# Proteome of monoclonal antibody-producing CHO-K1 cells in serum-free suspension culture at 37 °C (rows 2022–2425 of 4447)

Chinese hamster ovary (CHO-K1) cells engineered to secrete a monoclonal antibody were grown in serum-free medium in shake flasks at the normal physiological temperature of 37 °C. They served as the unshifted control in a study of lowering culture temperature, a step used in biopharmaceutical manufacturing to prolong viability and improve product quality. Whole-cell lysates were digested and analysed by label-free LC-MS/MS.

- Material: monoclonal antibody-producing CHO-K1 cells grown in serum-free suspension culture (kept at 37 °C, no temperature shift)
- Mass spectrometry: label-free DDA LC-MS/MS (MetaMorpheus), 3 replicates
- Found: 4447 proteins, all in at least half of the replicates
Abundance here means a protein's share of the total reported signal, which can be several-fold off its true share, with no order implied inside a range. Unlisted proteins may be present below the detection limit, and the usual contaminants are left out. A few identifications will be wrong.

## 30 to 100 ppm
- Abhd14b (Putative protein-lysine deacylase ABHD14B)
- Acad11 (Acyl-CoA dehydrogenase family member 11)
- Acox3 (Acyl-coenzyme A oxidase)
- Add1 (Adducin 1)
- Adnp (Activity dependent neuroprotector homeobox)
- Aga (Aspartylglucosaminidase)
- Ate1 (Arginyl-tRNA--protein transferase 1)
- Atp5if1 (ATPase inhibitor, mitochondrial)
- Atp6v1g1 (V-type proton ATPase subunit G)
- Bak1 (BCL2 antagonist/killer 1)
- Bcl2l13 (Bcl-2-like protein 13)
- Bmpr2 (receptor protein serine/threonine kinase)
- Bsdc1 (BSD domain containing 1)
- Btf3l4 (Transcription factor BTF3)
- Bud31 (Protein BUD31 homolog)
- C3H19orf53 (Chromosome 3 C19orf53 homolog)
- Cbr4 (3-ketoacyl-[acyl-carrier-protein] reductase beta subunit)
- Ccdc115 (Coiled-coil domain containing 115)
- Ccdc90b (Coiled-coil domain containing 90B)
- Cfap36 (Cilia- and flagella-associated protein 36)
- Chid1 (Chitinase domain-containing protein 1)
- Churc1 (Protein farnesyltransferase subunit beta)
- Clns1a (Methylosome subunit pICln)
- Cnot9 (CCR4-NOT transcription complex subunit 9)
- Cops7b (COP9 signalosome complex subunit 7b)
- Cotl1 (Coactosin like F-actin binding protein 1)
- COX2 (Cytochrome c oxidase subunit 2)
- Crat (Carnitine O-acetyltransferase)
- Crkl (CRK like proto-oncogene, adaptor protein)
- Cstf3 (Cleavage stimulation factor 77 kDa subunit)
- CUNH12orf43 (Protein CUSTOS)
- Cwc27 (Spliceosome-associated protein CWC27 homolog)
- D2hgdh (D-2-hydroxyglutarate dehydrogenase, mitochondrial)
- Dcaf8 (DDB1 and CUL4 associated factor 8)
- DOHH (Deoxyhypusine hydroxylase)
- Ecd (Ecdysoneless cell cycle regulator)
- Edc3 (Enhancer of mRNA-decapping protein 3)
- Eif4a2 (Eukaryotic initiation factor 4A-II)
- Erap1 (Aminopeptidase)
- Exoc1 (Exocyst complex component 1)
- Exoc2 (Exocyst complex component 2)
- Faah (fatty acid amide hydrolase)
- Fam3c (Protein FAM3C)
- Far1 (Fatty acyl-CoA reductase)
- Fbxo22 (F-box only protein 22)
- Gatb (Glutamyl-tRNA(Gln) amidotransferase subunit B, mitochondrial)
- Gmppa (Mannose-1-phosphate guanyltransferase alpha)
- Gpkow (G-patch domain and KOW motifs-containing protein)
- Gpn1 (GPN-loop GTPase)
- Grk2 (G protein-coupled receptor kinase)
- Gtf3c5 (General transcription factor 3C polypeptide 5)
- H671_1g1127 (Voltage-dependent calcium channel subunit alpha-2/delta-1)
- H671_1g2680 (Sorting nexin-7)
- H671_3g8566 (Ragulator complex protein LAMTOR1)
- H671_4g13275 (Mevalonate kinase)
- H671_5g13839 (Cell division cycle 5-like protein)
- H671_xg20761 (Protein FAM50A)
- Hexim1 (HEXIM P-TEFb complex subunit 1)
- I79_000115 (Ras GTPase-activating protein-binding protein 1)
- I79_000610 (Arf-GAP with coiled-coil, ANK repeat and PH domain-containing protein)
- I79_000906 (NADP-dependent malic enzyme)
- I79_001002 (39S ribosomal protein L37, mitochondrial)
- I79_001034 (Vitronectin)
- I79_001429 (Lysophospholipid acyltransferase 5)
- I79_001573 (asparagine--tRNA ligase)
- I79_001600 (Cytochrome c)
- I79_001700 (Integrator complex subunit 1)
- I79_001729 (Aldehyde dehydrogenase)
- I79_001750 (Transient receptor potential cation channel subfamily V member 2)
- I79_002028 (Huntingtin protein)
- I79_002054 (Alpha-mannosidase)
- I79_002258 (GDP-mannose 4,6-dehydratase)
- I79_002293 (Exocyst complex component 8)
- I79_002787 (Proline-, glutamic acid- and leucine-rich protein 1)
- I79_003012 (Cytochrome P450 20A1)
- I79_003051 (COMM domain-containing protein 9)
- I79_003071 (Serine/threonine-protein kinase PRP4 homolog)
- I79_003077 (LYR motif-containing protein 4)
- I79_003174 (Pericentriolar material 1 protein)
- I79_003231 (Ubiquitin-like modifier-activating enzyme 5)
- I79_003235 (DnaJ-like subfamily C member 13)
- I79_003239 (Copine-4)
- I79_003249 (Phosphoinositide 3-kinase regulatory subunit 4)
- I79_003557 (Double-strand-break repair protein rad21-like)
- I79_003604 (Tyrosine-protein phosphatase non-receptor type 9)
- I79_003614 (Ran-binding protein 9)
- I79_003729 (Alpha-ketoglutarate-dependent dioxygenase FTO)
- I79_003856 (Translin)
- I79_003861 (CLIP-associating protein 1)
- I79_003918 (Clathrin light chain)
- I79_004213 (28S ribosomal protein S30, mitochondrial)
- I79_004269 (Serine/threonine-protein phosphatase)
- I79_004313 (Vacuolar protein sorting-associated protein 33A)
- I79_004539 (Histone H3)
- I79_004655 (ADP-ribosylation factor-like protein 8B)
- I79_004896 (Kinesin-like protein)
- I79_004955 (Nuclear ubiquitous casein and cyclin-dependent kinases substrate)
- I79_004978 (NADH dehydrogenase [ubiquinone] 1 beta subcomplex subunit 11, mitochondrial)
- I79_005039 (protein-tyrosine-phosphatase)
- I79_005053 (Small nuclear ribonucleoprotein-associated protein)
- I79_005122 (Large ribosomal subunit protein eL20)
- I79_005538 (asparagine--tRNA ligase)
- I79_005744 (Cleavage stimulation factor 64 kDa subunit)
- I79_005753 (Alpha-galactosidase)
- I79_005786 (Serine palmitoyltransferase 2)
- I79_005865 (Transmembrane emp24 domain-containing protein 1)
- I79_006063 (Cell division cycle and apoptosis regulator protein 1)
- I79_006109 (peptidylprolyl isomerase)
- I79_006246 (WD repeat and HMG-box DNA-binding protein 1)
- I79_006304 (Alpha-1,3/1,6-mannosyltransferase ALG2)
- I79_006475 (Nicastrin)
- I79_006477 (Peroxisomal biogenesis factor 19)
- I79_006481 (Sodium/potassium-transporting ATPase subunit alpha-2)
- I79_006558 (Guanine nucleotide-binding protein subunit alpha-13)
- I79_006633 (RNA-binding protein 5)
- I79_006647 (Mannose-1-phosphate guanyltransferase beta)
- I79_006788 (Brefeldin A-inhibited guanine nucleotide-exchange protein 2)
- I79_006865 (Transcription termination factor 2)
- I79_006992 (Lymphocyte-specific helicase)
- I79_007146 (ER degradation-enhancing alpha-mannosidase-like 3)
- I79_007220 (NudC domain-containing protein 2)
- I79_007244 (18S rRNA (guanine-N(7))-methyltransferase)
- I79_007370 (Interferon-inducible double stranded RNA-dependent protein kinase activator A)
- I79_007409 (Protein VAC14 homolog)
- I79_007487 (Charged multivesicular body protein 4b)
- I79_007515 (Centrosome-associated protein CEP250)
- I79_007610 (Eukaryotic translation initiation factor 2D)
- I79_007678 (NEDD8 ultimate buster 1)
- I79_007719 (Splicing factor, arginine/serine-rich 11)
- I79_007957 (Transducin beta-like protein 3)
- I79_007995 (Secretory carrier-associated membrane protein)
- I79_007998 (Metaxin-1)
- I79_008136 (ATP-dependent RNA helicase)
- I79_008473 (non-specific serine/threonine protein kinase)
- I79_008533 (Pumilio domain-containing protein C14orf21-like)
- I79_008613 (NADH dehydrogenase [ubiquinone] 1 alpha subcomplex subunit 5)
- I79_008733 (Succinate-semialdehyde dehydrogenase)
- I79_008833 (TIP41-like protein)
- I79_008888 (Minor histocompatibility antigen H13)
- I79_008968 (Putative transcription factor PML)
- I79_009055 (Citrate transport protein)
- I79_009102 (Tetratricopeptide repeat protein 27)
- I79_009150 (Kinesin-like protein KIF20A)
- I79_009193 (DNA-directed RNA polymerase)
- I79_009421 (Translation initiation factor eIF2B subunit beta)
- I79_009486 (Sorting nexin)
- I79_009516 (Synaptosomal-associated protein 29)
- I79_009535 (Actin-related protein 2/3 complex subunit 5)
- I79_009680 (STE20-related kinase adapter protein alpha)
- I79_009717 (Hypoxanthine-guanine phosphoribosyltransferase)
- I79_009810 (Citrate lyase subunit beta-like protein, mitochondrial)
- I79_009834 (Disabled-like 2)
- I79_009936 (Protein MTO1 homolog, mitochondrial)
- I79_010041 (Transcription elongation regulator 1)
- I79_010178 (Integrin alpha-V)
- I79_010219 (Histone deacetylase)
- I79_010243 (Peroxisomal multifunctional enzyme type 2)
- I79_010433 (Lysophosphatidylcholine acyltransferase 4)
- I79_010461 (Guanine nucleotide-binding protein G(o) subunit alpha)
- I79_010511 (Lysine-specific histone demethylase)
- I79_010702 (Heterogeneous nuclear ribonucleoprotein M)
- I79_010857 (DNA-directed RNA polymerase subunit)
- I79_011067 (Stromal interaction molecule 2)
- I79_011072 (PCI domain-containing protein 2)
- I79_011096 (Transforming acidic coiled-coil-containing protein 3)
- I79_011234 (Glyceraldehyde-3-phosphate dehydrogenase)
- I79_011279 (Coiled-coil domain-containing protein 72)
- I79_011573 (protein-serine/threonine phosphatase)
- I79_011613 (Glycylpeptide N-tetradecanoyltransferase)
- I79_011694 (Junction plakoglobin)
- I79_011810 (Bromodomain containing 4)
- I79_011813 (Protein Wiz)
- I79_011926 (Amyloid-beta A4 protein)
- I79_012059 (RING-type E3 ubiquitin transferase)
- I79_012168 (Fragile X mental retardation 1 protein)
- I79_012329 (Coiled-coil domain-containing protein 25)
- I79_012425 (Ryanodine receptor 2)
- I79_012437 (Programmed cell death protein 2)
- I79_012445 (Cell division cycle 5-related protein)
- I79_012514 (Protein NipSnap-like 1)
- I79_012608 (2,4-dienoyl-CoA reductase [(3E)-enoyl-CoA-producing])
- I79_012784 (Tubulin-folding cofactor B)
- I79_012884 (ELMO domain-containing protein 3)
- I79_012943 (Ribosomal protein)
- I79_013066 (Dysferlin)
- I79_013076 (E3 ubiquitin-protein ligase TRIM33)
- I79_013106 (3-keto-steroid reductase)
- I79_013138 (H-2 class I histocompatibility antigen, D-D alpha chain)
- I79_013158 (Putative pre-mRNA-splicing factor ATP-dependent RNA helicase DHX16)
- I79_013162 (Serine/threonine-protein phosphatase 1 regulatory subunit 10)
- I79_013181 (Bromodomain-containing protein 2)
- I79_013417 (Polyadenylate-binding protein 2)
- I79_013431 (Testis-expressed sequence 10 protein)
- I79_013607 (Peroxisomal carnitine O-octanoyltransferase)
- I79_013640 (Heat shock protein HSP 90-alpha)
- I79_013759 (60S ribosomal protein L7)
- I79_013796 (Protein TFG)
- I79_013821 (Guanine nucleotide-binding protein subunit alpha-11)
- I79_013946 (long-chain-fatty-acid--CoA ligase)
- I79_013957 (Host cell factor)
- I79_014025 (Zinc finger CCHC domain-containing protein 3)
- I79_014198 (Active breakpoint cluster region-related protein)
- I79_014333 (Tripartite motif-containing protein 47)
- I79_014423 (Uncharacterized protein KIAA0090)
- I79_014425 (Ribosome assembly factor mrt4)
- I79_014549 (non-specific serine/threonine protein kinase)
- I79_014664 (UPF0363 protein C7orf20-like)
- I79_014768 (Pleckstrin-likey domain-containing family O member 2)
- I79_014807 (Calcium-binding and coiled-coil domain-containing protein 1)
- I79_014904 (Pre-rRNA-processing protein TSR1 homolog)
- I79_014926 (Phospholysine phosphohistidine inorganic pyrophosphate phosphatase)
- I79_014993 (SCY1-like protein 2)
- I79_015119 (Insulin-like growth factor 2 mRNA-binding protein 3)
- I79_015161 (Torsin-3A)
- I79_015198 (Phosphatidylinositol 5-phosphate 4-kinase type-2 gamma)
- I79_015294 (HEAT repeat-containing protein 1)
- I79_015363 (Protein HGH1 homolog)
- I79_015379 (Poly(U)-binding-splicing factor PUF60)
- I79_015441 (Phosphatidylinositol-3-phosphatase SAC1)
- I79_015549 (60S ribosomal protein L7)
- I79_015557 (Transmembrane emp24 domain-containing protein 2)
- I79_015559 (Translation initiation factor eIF-2B subunit alpha)
- I79_015571 (ESF1-like)
- I79_015596 (La-related protein 4)
- I79_015922 (Small nuclear ribonucleoprotein Sm D3)
- I79_016013 (Brain-specific angiogenesis inhibitor 1-associated protein 2-like protein 1)
- I79_016036 (Sepiapterin reductase)
- I79_016102 (Mitochondrial import inner membrane translocase subunit)
- I79_016219 (RNA pseudouridylate synthase domain containing 2)
- I79_016257 (Lysosome-associated membrane glycoprotein 2)
- I79_016283 (Pleckstrin-likey-like domain family B member 3)
- I79_016311 (PRKC apoptosis WT1 regulator protein)
- I79_016329 (Ras-related protein Rab-31)
- I79_016370 (Glutaredoxin-related protein 5)
- I79_016388 (NADH dehydrogenase [ubiquinone] 1 beta subcomplex subunit 8, mitochondrial)
- I79_016505 (UPF0183 protein C16orf70-like)
- I79_016555 (DNA primase large subunit)
- I79_016606 (non-specific serine/threonine protein kinase)
- I79_016645 (Glycogen [starch] synthase)
- I79_016924 (Coiled-coil domain-containing protein 6)
- I79_017035 (Alpha-soluble NSF attachment protein)
- I79_017076 (BRI3-binding protein)
- I79_017234 (Cleavage and polyadenylation specificity factor subunit 2)
- I79_017382 (CTP synthase 2)
- I79_017658 (Sulfatase-modifying factor 2)
- I79_017718 (3,2-trans-enoyl-CoA isomerase, mitochondrial)
- I79_017721 (RNA-binding protein with serine-rich domain 1)
- I79_017791 (A-kinase anchor protein 9)
- I79_018108 (Tubulin-specific chaperone E)
- I79_018293 (Something about silencing protein 10)
- I79_018296 (Mps one binder kinase activator-like 1A)
- I79_018305 (60S ribosomal protein L18)
- I79_018332 (General transcription factor 3C polypeptide 1)
- I79_018852 (Amino acid transporter)
- I79_018868 (Peroxisomal membrane protein PEX14)
- I79_018921 (60S ribosomal protein L21)
- I79_019241 (Tapasin)
- I79_019419 (Protein-serine/threonine kinase)
- I79_019506 (Endoplasmic reticulum metallopeptidase 1)
- I79_019581 (Pre-mRNA 3'-end-processing factor FIP1)
- I79_019604 (Large ribosomal subunit protein mL53)
- I79_019737 (MACRO domain-containing protein 1)
- I79_019745 (Phosphoinositide phospholipase C)
- I79_019800 (tRNA pseudouridine(55) synthase)
- I79_019844 (Hydroxyacid-oxoacid transhydrogenase, mitochondrial)
- I79_019923 (N-acetylglucosamine-6-sulfatase)
- I79_020042 (Multifunctional fusion protein)
- I79_020097 (RING-type E3 ubiquitin transferase)
- I79_020104 (hydroxymethylbilane synthase)
- I79_020322 (RNA exonuclease 4)
- I79_020334 (Surfeit locus protein 6)
- I79_020445 (Zinc finger Ran-binding domain-containing protein 2)
- I79_020492 (Protein LZIC)
- I79_020584 (Guanine nucleotide-binding protein G(Q) subunit alpha)
- I79_021181 (Phosphoglycerate kinase)
- I79_021219 (26S proteasome non-ATPase regulatory subunit 10)
- I79_021367 (Atlastin-3)
- I79_021722 (Tripeptidyl-peptidase 1)
- I79_021848 (Telomere-associated protein RIF1)
- I79_021967 (Clathrin light chain)
- I79_022111 (Receptor-interacting serine/threonine-protein kinase 1)
- I79_022278 (Peptidyl-prolyl cis-trans isomerase)
- I79_022296 (tyrosine--tRNA ligase)
- I79_022499 (NHP2-like protein 1)
- I79_023056 (Sterol-4-alpha-carboxylate 3-dehydrogenase, decarboxylating)
- I79_023386 (Vacuolar protein sorting-associated protein 33B)
- I79_023548 (Centrin-2)
- I79_023549 (Sterol-4-alpha-carboxylate 3-dehydrogenase, decarboxylating)
- I79_023811 (Beta-arrestin-1)
- I79_023972 (Beta-parvin)
- I79_024129 (Rho GTPase-activating protein 18)
- I79_024191 (PITSLRE serine/threonine-protein kinase CDC2L1)
- I79_024193 (PITSLRE serine/threonine-protein kinase CDC2L1)
- I79_024205 (long-chain-fatty-acid--CoA ligase)
- I79_024229 (WD repeat-containing protein 75)
- I79_024397 (GTP-binding nuclear protein Ran)
- I79_024460 (Ribosomal RNA processing protein 1-like A)
- I79_024485 (THO complex subunit 2)
- I79_024514 (Protein Noxp20)
- I79_024681 (cAMP-regulated phosphoprotein 19)
- I79_024771 (NF-X1-type zinc finger protein NFXL1)
- I79_024931 (Partner and localizer of BRCA2)
- I79_025096 (PDZ and LIM domain protein 5)
- I79_025481 (Tight junction protein ZO-2)
- I79_025856 (SWI/SNF-related matrix-associated actin-dependent regulator chromatin subfamily E member 1)
- I79_025923 (Adenylate kinase 2, mitochondrial)
- I79_026056 (Pre-mRNA-processing-splicing factor 8)
- I79_026082 (ATP-dependent RNA helicase DHX8)
- I79_026142 (mRNA turnover protein 4-like)
- Imp4 (IMP U3 small nucleolar ribonucleoprotein 4)
- Intu (Protein inturned)
- Itga3 (Integrin alpha-3)
- Kin (DNA/RNA-binding protein KIN17)
- Lacc1 (Laccase domain containing 1)
- Lars2 (leucine--tRNA ligase)
- Lin7c (Protein lin-7 homolog)
- LOC100759487 (Small ubiquitin-related modifier)
- LOC100762083 (High mobility group protein HMG-I/HMG-Y)
- LOC100766034 (glutathione transferase)
- LOC100773172 (Mitochondrial nucleoid factor 1)
- Lrrc57 (Leucine rich repeat containing 57)
- Lsm7 (U6 snRNA-associated Sm-like protein LSm7)
- Maea (E3 ubiquitin-protein transferase MAEA)
- Mak16 (Protein MAK16 homolog)
- Mark2 (non-specific serine/threonine protein kinase)
- Mettl3 (mRNA m(6)A methyltransferase)
- Mfsd1 (Major facilitator superfamily domain-containing protein 1)
- Mmab (Cob(I)yrinic acid a,c-diamide adenosyltransferase, mitochondrial)
- Mrpl14 (Large ribosomal subunit protein uL14m)
- Mrpl19 (Large ribosomal subunit protein bL19m)
- Mrpl2 (Large ribosomal subunit protein uL2)
- Mrpl27 (39S ribosomal protein L27, mitochondrial)
- Mrps17 (28S ribosomal protein S17)
- Mrps34 (28S ribosomal protein S34, mitochondrial)
- Mtif2 (Translation initiation factor IF-2, mitochondrial)
- Ncoa5 (Nuclear receptor coactivator 5)
- Ndufa2 (NADH dehydrogenase [ubiquinone] 1 alpha subcomplex subunit 2)
- Ndufaf1 (Complex I intermediate-associated protein 30, mitochondrial)
- Ndufb5 (NADH dehydrogenase [ubiquinone] 1 beta subcomplex subunit 5, mitochondrial)
- Ndufc2 (NADH dehydrogenase [ubiquinone] 1 subunit C2)
- Nek7 (NEK6-subfamily protein kinase)
- Nif3l1 (NIF3-like protein 1)
- Nosip (Nitric oxide synthase-interacting protein)
- Npc2 (NPC intracellular cholesterol transporter 2)
- Nqo1 (NAD(P)H dehydrogenase [quinone] 1)
- Oat (Ornithine aminotransferase)
- Ociad2 (OCIA domain containing 2)
- Osbpl3 (Oxysterol-binding protein)
- Osgep (N(6)-L-threonylcarbamoyladenine synthase)
- Otud6b (ubiquitinyl hydrolase 1)
- Pak1ip1 (PAK1 interacting protein 1)
- Pam16 (Mitochondrial import inner membrane translocase subunit Tim16)
- Pfdn5 (Prefoldin subunit 5)
- Phf6 (PHD finger protein 6)
- Pigs (GPI transamidase component PIG-S)
- Pih1d1 (PIH1 domain-containing protein 1)
- Plcd1 (Phosphoinositide phospholipase C)
- Plk1 (Serine/threonine-protein kinase PLK)
- Poglut2 (KDEL motif-containing protein 1)
- Ppig (peptidylprolyl isomerase)
- Ppil2 (RING-type E3 ubiquitin transferase)
- Ppox (Protoporphyrinogen oxidase)
- Ppp4c (Serine/threonine-protein phosphatase)
- Ppwd1 (Peptidylprolyl isomerase domain and WD repeat-containing protein 1)
- Prim1 (DNA primase)
- Psmg4 (Proteasome assembly chaperone 4)
- Ptcd1 (Pentatricopeptide repeat-containing protein 1)
- Pus1 (Pseudouridine synthase 1)
- Qrsl1 (Glutamyl-tRNA(Gln) amidotransferase subunit A, mitochondrial)
- Rab11b (RAB11B, member RAS oncogene family)
- Rab5b (small monomeric GTPase)
- Racgap1 (Rac GTPase-activating protein 1)
- Rbm19 (Probable RNA-binding protein 19)
- Rbms1 (RNA-binding motif, single-stranded-interacting protein 1)
- Rhoa (Transforming protein RhoA)
- Rras (Ras-related protein R-Ras)
- Sephs1 (Selenide, water dikinase 1)
- Shc1 (SHC-transforming protein 1)
- Slc25a10 (Mitochondrial dicarboxylate carrier)
- Slc38a10 (Putative sodium-coupled neutral amino acid transporter 10)
- Slc4a1ap (Kanadaptin)
- Slc7a1 (High affinity cationic amino acid transporter 1)
- Slc7a5 (Large neutral amino acids transporter small subunit 1)
- Snrpe (Small nuclear ribonucleoprotein E)
- Spc25 (Kinetochore protein SPC25)
- Spg21 (Maspardin)
- Spryd4 (SPRY domain containing 4)
- Stx4 (Syntaxin-4)
- Tbc1d13 (TBC1 domain family member 13)
- Tial1 (Nucleolysin TIAR)
- Tma16 (Translation machinery-associated protein 16)
- Tnpo2 (Transportin-2)
- Top3b (DNA topoisomerase)
- Trabd (TraB domain containing)
- Trappc4 (Trafficking protein particle complex subunit)
- Trmt61a (tRNA (adenine(58)-N(1))-methyltransferase catalytic subunit TRMT61A)
- Ubl7 (Ubiquitin like 7)
- Utp4 (Cirhin)
- Vamp8 (Vesicle-associated membrane protein 8)
- Washc1 (WAS protein family-like 1)
- Wbp2 (WW domain-binding protein 2)
- Wfs1 (Wolframin)
- Zc3h14 (Zinc finger CCCH domain-containing protein 14)
- Zc3h18 (Zinc finger CCCH domain-containing protein 18)